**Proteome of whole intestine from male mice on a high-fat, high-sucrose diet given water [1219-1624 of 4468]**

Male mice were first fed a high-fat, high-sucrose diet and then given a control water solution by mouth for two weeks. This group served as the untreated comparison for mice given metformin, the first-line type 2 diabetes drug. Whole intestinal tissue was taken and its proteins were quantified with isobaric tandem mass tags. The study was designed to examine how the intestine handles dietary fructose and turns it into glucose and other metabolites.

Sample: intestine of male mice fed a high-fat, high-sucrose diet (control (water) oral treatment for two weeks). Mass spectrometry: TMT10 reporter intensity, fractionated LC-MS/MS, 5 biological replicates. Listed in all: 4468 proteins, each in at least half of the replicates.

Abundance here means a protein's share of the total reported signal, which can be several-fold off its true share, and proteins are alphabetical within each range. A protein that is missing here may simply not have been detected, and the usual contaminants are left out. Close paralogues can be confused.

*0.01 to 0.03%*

2200002D01Rik
A1cf
Aacs
Aadac
Abat
Abhd14b
Abhd16a
Acaa1a
Acad8
Acbd5
Ace2
Acot11
Acp6
Acsf3
Acss1
Adap1
Add3
Agfg1
Aimp1
Aimp2
Akap1
Akap12
Akap13
Akap8
Aldh1a3
Aldh4a1
Ankfy1
Anxa3
Ap1b1
Ap1m2
Ap3b1
Api5
Apoc1
Apoe
Arfgap1
Arfgap2
Arg1
Arhgap1
Arhgdib
Arpc1a
Arpc4
Arrb1
Asl
Asns
Atl2
Atl3
Atox1
Atp5mg
Atp6v1b2
Atp6v1d
B4galnt1
Bcl2l14
Bpgm
Ca3
Cab39
Cacybp
Calml4
Capg
Capza1
Capza2
Carmil1
Cars1
Caskin2
Casp3
Ccar1
Ccar2
Cdc37
Cdc73
Cdk2ap1
Cdv3
Cela1
Cela2a
Ces1d
Cfdp1
Cfi
Clic5
Clpx
Cnot1
Cnp
Cobll1
Col1a2
Col6a4
Cope
Cox17
Cox7a2
Cpt1a
Cracd
Crip2
Crk
Crot
Cstb
Cul2
Cyp2d26
Cyp2s1
Cyp3a11
Cyp4v2
Dbt
Ddhd2
Ddi2
Ddx42
Dek
Dera
Dhx15
Dkc1
Dmbt1
Dnajb12
Dnmt1
Dpep1
Dpysl3
Dut
Dync1li1
Echdc1
Eea1
Eif3b
Eif4g2
Eloc
Emc1
Eml2
Ephx1
Eps8
Erbin
Fabp4
Fam136a
Fam3b
Fcho2
Fkbp8
Fmr1
Fubp3
G3bp1
Galnt7
Gatad2a
Gdpd1
Ggt5
Gigyf2
Gimap4
Gipc2
Glod4
Glrx3
Gltp
Gna13
Golph3
Gorasp2
Gpx3
Grb2
Gstt3
H2bu2
Hagh
Hdac1
Hdgfl2
Hexa
Hgs
Hint2
Hip1r
Hmgb3
Hmgn5
Hmox2
Hnrnpdl
Hnrnpr
Hnrnpul1
Hook2
Hprt1
Hsd17b10
Hsd17b11
Hsd17b13
Hsdl2
Iars2
Icam1
Ifi35
Ifih1
Igf2bp2
Ighv1-82
Ik
Ilf3
Ist1
Kank2
Kiaa0319l
Kif2a
Larp1
Larp4b
Lpgat1
Lrpap1
Lrrc47
Lsm6
Lypla2
Manf
Map2k1
Map2k6
Map7
Mapre2
Mat2a
Mccc1
Mccc2
Mcm2
Mcm6
Mecr
Mesd
Metap2
Mettl26
Mgam2-ps
Mia2
Mogat2
Mpp1
Mrpl11
Mrpl12
Mrps22
Mrps5
Mtap
Mybbp1a
Mydgf
Myo1b
Myom2
Naca
Napg
Naxd
Ndufa5
Ndufa7
Ndufs4
Ndufs5
Ndufs6
Nipsnap2
Nit2
Npc1l1
Nqo2
Nsun2
Nub1
Nup98
Ogn
Osbp
Oxsr1
Pabpn1
Pafah1b3
Papss1
Parp9
Pcca
Pccb
Pck2
Pcmt1
Pcna
Pcp4
Pcp4l1
Pdlim3
Pds5a
Pdxk
Pecr
Pfdn1
Pfdn2
Pgm3
Pgm5
Phf5a
Pipox
Pitpnb
Plxnb2
Pmpcb
Pnlip
Polr2a
Polr2b
Ppa2
Ppcs
Ppil1
Ppip5k2
Ppp1ca
Ppp1r7
Ppp2r2a
Ppp2r5d
Ppp3ca
Ppp6r3
Ppt1
Prap1
Prdx4
Prkcd
Prpf4
Prpf40a
Prpsap1
Psmb4
Psmb6
Psmd14
Psmd5
Psmd7
Psmd8
Ptbp3
Ptges2
Ptgfrn
Ptpn11
Puf60
Pum1
Pura
QNG1
Rab10
Rab18
Rab1a
Rab2a
Rab5c
Rab7a
Rab8a
Rbm3
Rdh11
Rmdn1
Rpa1
Rpl17
Rpl19
Rpl24
Rpl26
Rpl36a-ps1
Rpn2
Rtcb
Ruvbl1
Ruvbl2
S100a13
Sap18
Sart1
Sbds
Scly
Scrib
Sec13
Sec23b
Sec62
Septin11
Septin2
Serpinf2
Serpini2
Sf3b2
Sh3gl1
Slc25a1
Slc25a10
Slc25a22
Slc25a4
Slc2a5
Slc3a1
Smarca4
Smc4
Smchd1
Smim24
Snap29
Snrpa1
Snw1
Snx1
Snx27
Snx6
Sp100
Sptlc1
Sptlc2
Src
Srp54
Srsf1
Srsf7
Ssr1
St14
St3gal4
Stau1
Stub1
Stxbp2
Sugt1
Svil
Swap70
Sympk
Sypl1
Taco1
Taf15
Tapbp
Tars2
Tbc1d8b
Tbcb
Tbcel
Tbl2
Tcerg1
Tecr
Tfam
Tfrc
Tgfb1i1
Timm10
Timm50
Tjp3
Tm9sf4
Tmed10
Tmed2
Tmed9
Tmlhe
Tmsb10
Tnks1bp1
Tnpo1
Tomm34
Tpt1
Trappc8
Ttc38
U2surp
Uap1
Uba7
Ube2k
Ugt1a1
Usp14
Usp47
Vapb
Vbp1
Vdac3
Vps35
Vps4b
Vrk1
Vta1
Vwa5a
Wars1
Wbp2
Xrn2
Yme1l1
Ythdf3
Zc3h15
Zc3h18